Protein content of parental human NALM-6 B-cell precursor leukaemia cells [1-214 of 8142]

NALM-6 is a human B-cell precursor acute lymphoblastic leukaemia cell line grown in suspension. This parental line was the starting point for isogenic derivatives carrying hotspot or silent knock-in changes in the splicing factor SF3B1. Whole-cell proteins were labelled with TMT isobaric tags and quantified with MS3 readout.

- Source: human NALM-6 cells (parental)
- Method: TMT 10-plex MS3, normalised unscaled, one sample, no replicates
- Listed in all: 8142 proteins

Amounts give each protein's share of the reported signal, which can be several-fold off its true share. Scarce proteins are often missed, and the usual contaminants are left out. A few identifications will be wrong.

| Gene name | Protein | Abundance (%) |
| --- | --- | --- |
| HSP90AB1 | Heat shock protein HSP 90-beta | 0.43 |
| SPTAN1 | Spectrin alpha chain, non-erythrocytic 1 | 0.4 |
| SPTBN1 | Spectrin beta chain, non-erythrocytic 1 | 0.37 |
| ACTB | Actin, cytoplasmic 1 | 0.37 |
| MYH9 | Myosin-9 | 0.33 |
| HSPD1 | 60 kDa heat shock protein, mitochondrial | 0.31 |
| DYNC1H1 | Cytoplasmic dynein 1 heavy chain 1 | 0.31 |
| HSPA8 | Heat shock cognate 71 kDa protein | 0.29 |
| NCL | Nucleolin | 0.26 |
| ENO1 | Alpha-enolase | 0.25 |
| PRKDC | DNA-dependent protein kinase catalytic subunit | 0.25 |
| TUBB | Tubulin beta chain | 0.25 |
| EEF2 | Elongation factor 2 | 0.23 |
| PARP1 | Poly [ADP-ribose] polymerase 1 | 0.23 |
| GAPDH | Glyceraldehyde-3-phosphate dehydrogenase | 0.22 |
| CLTC | Clathrin heavy chain 1 | 0.21 |
| HSP90AA1 | Heat shock protein HSP 90-alpha | 0.21 |
| PKM | Pyruvate kinase PKM | 0.2 |
| TUBA1A | Tubulin alpha-1A chain | 0.2 |
| VIM | Vimentin | 0.2 |
| NPM1 | Nucleophosmin | 0.2 |
| TLN1 | Talin-1 | 0.19 |
| LMNB1 | Lamin-B1 | 0.18 |
| FLNB | Filamin-B | 0.18 |
| HIST1H1B | histone cluster 1 H1 family member b | 0.18 |
| IQGAP1 | Ras GTPase-activating-like protein IQGAP1 | 0.18 |
| LRPPRC | Leucine-rich PPR motif-containing protein, mitochondrial | 0.17 |
| HNRNPU | Heterogeneous nuclear ribonucleoprotein U | 0.17 |
| MKI67 | Proliferation marker protein Ki-67 | 0.17 |
| HSPA9 | Stress-70 protein, mitochondrial | 0.16 |
| PGK1 | Phosphoglycerate kinase 1 | 0.16 |
| TPR | Nucleoprotein TPR | 0.16 |
| MSN | Moesin | 0.16 |
| HIST1H4K | histone cluster 1 H4 family member k | 0.16 |
| YWHAE | 14-3-3 protein epsilon | 0.15 |
| RANBP2 | E3 SUMO-protein ligase RanBP2 | 0.15 |
| STIP1 | Stress-induced-phosphoprotein 1 | 0.15 |
| LCP1 | Plastin-2 | 0.15 |
| EPRS | glutamyl-prolyl-tRNA synthetase | 0.15 |
| SNRNP200 | U5 small nuclear ribonucleoprotein 200 kDa helicase | 0.15 |
| HNRNPM | Heterogeneous nuclear ribonucleoprotein M | 0.15 |
| KTN1 | Kinectin | 0.14 |
| HSPA4 | Heat shock 70 kDa protein 4 | 0.14 |
| ACTN4 | Alpha-actinin-4 | 0.14 |
| HNRNPC | Heterogeneous nuclear ribonucleoproteins C1/C2 | 0.14 |
| CHD4 | Chromodomain-helicase-DNA-binding protein 4 | 0.14 |
| HNRNPK | Heterogeneous nuclear ribonucleoprotein K | 0.14 |
| HSP90B1 | Endoplasmin | 0.14 |
| PRPF8 | Pre-mRNA-processing-splicing factor 8 | 0.14 |
| TOP2A | DNA topoisomerase 2-alpha | 0.13 |
| GCN1 | Stalled ribosome sensor GCN1 | 0.13 |
| HNRNPA2B1 | Heterogeneous nuclear ribonucleoproteins A2/B1 | 0.13 |
| STMN1 | Stathmin | 0.13 |
| PRDX1 | Peroxiredoxin-1 | 0.13 |
| HSPA5 | Endoplasmic reticulum chaperone BiP | 0.13 |
| FASN | Fatty acid synthase | 0.13 |
| TKT | Transketolase | 0.13 |
| CCT3 | T-complex protein 1 subunit gamma | 0.13 |
| CCT8 | T-complex protein 1 subunit theta | 0.13 |
| CKAP5 | Cytoskeleton-associated protein 5 | 0.12 |
| XRCC6 | X-ray repair cross-complementing protein 6 | 0.12 |
| AARS | alanyl-tRNA synthetase | 0.12 |
| ALDOA | Fructose-bisphosphate aldolase A | 0.12 |
| CCT7 | T-complex protein 1 subunit eta | 0.12 |
| DHX9 | ATP-dependent RNA helicase A | 0.12 |
| PA2G4 | Proliferation-associated protein 2G4 | 0.12 |
| CFL1 | Cofilin-1 | 0.12 |
| MYH10 | Myosin-10 | 0.12 |
| NASP | Nuclear autoantigenic sperm protein | 0.11 |
| SUPT16H | FACT complex subunit SPT16 | 0.11 |
| FLNA | Filamin-A | 0.11 |
| TCP1 | T-complex protein 1 subunit alpha | 0.11 |
| CCT5 | T-complex protein 1 subunit epsilon | 0.11 |
| VDAC1 | Non-selective voltage-gated ion channel VDAC1 | 0.11 |
| MYO18A | myosin XVIIIA | 0.11 |
| SMC1A | Structural maintenance of chromosomes protein 1A | 0.11 |
| CCT2 | T-complex protein 1 subunit beta | 0.11 |
| SMC2 | Structural maintenance of chromosomes protein 2 | 0.11 |
| VCP | Transitional endoplasmic reticulum ATPase | 0.11 |
| HMGB1 | High mobility group protein B1 | 0.11 |
| GDI2 | Rab GDP dissociation inhibitor beta | 0.11 |
| EIF3A | Eukaryotic translation initiation factor 3 subunit A | 0.11 |
| ILF3 | Interleukin enhancer-binding factor 3 | 0.11 |
| RRBP1 | Ribosome-binding protein 1 | 0.1 |
| CALM3 | Calmodulin-3 | 0.1 |
| ATP5F1B | ATP synthase F(1) complex subunit beta, mitochondrial | 0.1 |
| CALR | Calreticulin | 0.1 |
| PDIA3 | Protein disulfide-isomerase A3 | 0.1 |
| SSB | Lupus La protein | 0.1 |
| DNMT1 | DNA (cytosine-5)-methyltransferase 1 | 0.1 |
| DDX21 | Nucleolar RNA helicase 2 | 0.1 |
| SMC3 | Structural maintenance of chromosomes protein 3 | 0.1 |
| MATR3 | Matrin-3 | 0.1 |
| LDHB | L-lactate dehydrogenase B chain | 0.1 |
| P4HB | Protein disulfide-isomerase | 0.099 |
| XRCC5 | X-ray repair cross-complementing protein 5 | 0.098 |
| YWHAZ | 14-3-3 protein zeta/delta | 0.098 |
| UBA1 | Ubiquitin-like modifier-activating enzyme 1 | 0.098 |
| PFN1 | Profilin-1 | 0.097 |
| PDIA4 | Protein disulfide-isomerase A4 | 0.097 |
| HNRNPL | Heterogeneous nuclear ribonucleoprotein L | 0.096 |
| YARS | tyrosyl-tRNA synthetase | 0.096 |
| HUWE1 | E3 ubiquitin-protein ligase HUWE1 | 0.096 |
| SMARCA5 | SWI/SNF-related matrix-associated actin-dependent regulator of chromatin subfamily A member 5 | 0.096 |
| IPO5 | Importin-5 | 0.096 |
| SYNCRIP | Heterogeneous nuclear ribonucleoprotein Q | 0.095 |
| TOP1 | DNA topoisomerase 1 | 0.095 |
| IARS | isoleucyl-tRNA synthetase | 0.095 |
| CCT6A | T-complex protein 1 subunit zeta | 0.095 |
| HNRNPR | Heterogeneous nuclear ribonucleoprotein R | 0.095 |
| CCT4 | T-complex protein 1 subunit delta | 0.095 |
| KHSRP | Far upstream element-binding protein 2 | 0.094 |
| RPL3 | Large ribosomal subunit protein uL3 | 0.094 |
| PSME1 | Proteasome activator complex subunit 1 | 0.094 |
| CAD | Multifunctional protein CAD | 0.092 |
| KIF5B | Kinesin-1 heavy chain | 0.092 |
| MAP4 | Microtubule-associated protein 4 | 0.089 |
| NOLC1 | Nucleolar and coiled-body phosphoprotein 1 | 0.088 |
| SMC4 | Structural maintenance of chromosomes protein 4 | 0.088 |
| UBR4 | E3 ubiquitin-protein ligase UBR4 | 0.088 |
| TRIM28 | Transcription intermediary factor 1-beta | 0.088 |
| SFPQ | Splicing factor, proline- and glutamine-rich | 0.088 |
| HMGB2 | High mobility group protein B2 | 0.088 |
| SYNE2 | Nesprin-2 | 0.087 |
| MCM3 | DNA replication licensing factor MCM3 | 0.087 |
| RNF213 | E3 ubiquitin-protein ligase RNF213 | 0.087 |
| MME | Neprilysin | 0.087 |
| IFI16 | Gamma-interferon-inducible protein 16 | 0.086 |
| SERBP1 | SERPINE1 mRNA-binding protein 1 | 0.086 |
| DDX5 | Probable ATP-dependent RNA helicase DDX5 | 0.086 |
| SF3B1 | Splicing factor 3B subunit 1 | 0.086 |
| PDLIM1 | PDZ and LIM domain protein 1 | 0.085 |
| KPNB1 | Importin subunit beta-1 | 0.085 |
| TPP2 | Tripeptidyl-peptidase 2 | 0.084 |
| MDN1 | Midasin | 0.083 |
| GTF2I | General transcription factor II-I | 0.081 |
| PTBP1 | Polypyrimidine tract-binding protein 1 | 0.081 |
| PAICS | Bifunctional phosphoribosylaminoimidazole carboxylase/phosphoribosylaminoimidazole succinocarboxamide synthetase | 0.08 |
| ARHGDIB | Rho GDP-dissociation inhibitor 2 | 0.08 |
| USP7 | Ubiquitin carboxyl-terminal hydrolase 7 | 0.08 |
| YWHAQ | 14-3-3 protein theta | 0.079 |
| TALDO1 | Transaldolase | 0.079 |
| PCNA | Proliferating cell nuclear antigen | 0.078 |
| HNRNPA3 | Heterogeneous nuclear ribonucleoprotein A3 | 0.078 |
| ACTC1 | Actin, alpha cardiac muscle 1 | 0.078 |
| HNRNPD | Heterogeneous nuclear ribonucleoprotein D0 | 0.078 |
| MCM6 | DNA replication licensing factor MCM6 | 0.078 |
| THRAP3 | Thyroid hormone receptor-associated protein 3 | 0.077 |
| NNT | NAD(P) transhydrogenase, mitochondrial | 0.077 |
| VPS13C | Intermembrane lipid transfer protein VPS13C | 0.077 |
| SF3B3 | Splicing factor 3B subunit 3 | 0.077 |
| CSE1L | Exportin-2 | 0.076 |
| ATP2A2 | Sarcoplasmic/endoplasmic reticulum calcium ATPase 2 | 0.076 |
| HDGF | Hepatoma-derived growth factor | 0.076 |
| TUFM | Elongation factor Tu, mitochondrial | 0.076 |
| RACK1 | Small ribosomal subunit protein RACK1 | 0.076 |
| HNRNPF | Heterogeneous nuclear ribonucleoprotein F | 0.076 |
| RPL4 | Large ribosomal subunit protein uL4 | 0.076 |
| MTHFD1 | C-1-tetrahydrofolate synthase, cytoplasmic | 0.076 |
| NUDC | Nuclear migration protein nudC | 0.076 |
| MCM4 | DNA replication licensing factor MCM4 | 0.075 |
| HADHA | Trifunctional enzyme subunit alpha, mitochondrial | 0.075 |
| ADAR | Double-stranded RNA-specific adenosine deaminase | 0.074 |
| TAGLN2 | Transgelin-2 | 0.074 |
| TPI1 | Triosephosphate isomerase | 0.074 |
| TCOF1 | Treacle protein | 0.074 |
| HIST1H1E | histone cluster 1 H1 family member e | 0.073 |
| HSPA1A | Heat shock 70 kDa protein 1A | 0.073 |
| ANXA6 | Annexin A6 | 0.073 |
| FLNC | Filamin-C | 0.072 |
| ATIC | Bifunctional purine biosynthesis protein ATIC | 0.072 |
| RPL7 | Large ribosomal subunit protein uL30 | 0.072 |
| PGD | 6-phosphogluconate dehydrogenase, decarboxylating | 0.072 |
| CAND1 | Cullin-associated NEDD8-dissociated protein 1 | 0.072 |
| PDS5B | Sister chromatid cohesion protein PDS5 homolog B | 0.071 |
| EIF5B | Eukaryotic translation initiation factor 5B | 0.071 |
| SND1 | Staphylococcal nuclease domain-containing protein 1 | 0.071 |
| RPL5 | Large ribosomal subunit protein uL18 | 0.07 |
| NCAPD2 | Condensin complex subunit 1 | 0.07 |
| HSPH1 | Heat shock protein 105 kDa | 0.07 |
| VCL | Vinculin | 0.07 |
| SF3B2 | Splicing factor 3B subunit 2 | 0.07 |
| LARS | leucyl-tRNA synthetase | 0.07 |
| COPA | Coatomer subunit alpha | 0.069 |
| H3F3A | H3 histone family member 3A | 0.069 |
| MCM2 | DNA replication licensing factor MCM2 | 0.069 |
| NAT10 | RNA cytidine acetyltransferase | 0.069 |
| PHGDH | D-3-phosphoglycerate dehydrogenase | 0.069 |
| PDCD6IP | Programmed cell death 6-interacting protein | 0.069 |
| PRRC2C | Protein PRRC2C | 0.069 |
| SF3A1 | Splicing factor 3A subunit 1 | 0.069 |
| NME1-NME2 | NME1-NME2 readthrough | 0.069 |
| CAT | Catalase | 0.068 |
| CANX | Calnexin | 0.068 |
| GMPS | GMP synthase [glutamine-hydrolyzing] | 0.068 |
| EIF4A1 | Eukaryotic initiation factor 4A-I | 0.068 |
| NONO | Non-POU domain-containing octamer-binding protein | 0.068 |
| AKAP9 | A-kinase anchor protein 9 | 0.068 |
| RPS3 | Small ribosomal subunit protein uS3 | 0.068 |
| HNRNPH1 | Heterogeneous nuclear ribonucleoprotein H | 0.067 |
| MCM5 | DNA replication licensing factor MCM5 | 0.067 |
| DDX17 | Probable ATP-dependent RNA helicase DDX17 | 0.067 |
| FLII | Protein flightless-1 homolog | 0.067 |
| IDH2 | Isocitrate dehydrogenase [NADP], mitochondrial | 0.067 |
| SMCHD1 | Structural maintenance of chromosomes flexible hinge domain-containing protein 1 | 0.067 |
| PDIA6 | Protein disulfide-isomerase A6 | 0.067 |
| YWHAG | 14-3-3 protein gamma | 0.066 |
| MYBBP1A | Myb-binding protein 1A | 0.066 |
| EZR | Ezrin | 0.066 |
| DDB1 | DNA damage-binding protein 1 | 0.066 |
| RIF1 | Telomere-associated protein RIF1 | 0.066 |
| DDX39A | ATP-dependent RNA helicase DDX39A | 0.066 |
| DHX15 | ATP-dependent RNA helicase DHX15 | 0.066 |
| HNRNPUL2 | Heterogeneous nuclear ribonucleoprotein U-like protein 2 | 0.066 |

Values are each protein's share of the total signal, not absolute amounts. Non-erythroid spectrins, actin and myosin-9 rank near the top alongside chaperones. So do nuclear proteins typical of fast-dividing cells, such as PARP1, linker histone H1, Ki-67 and topoisomerase II-alpha. The leukocyte-specific actin bundler L-plastin (LCP1) is also prominent.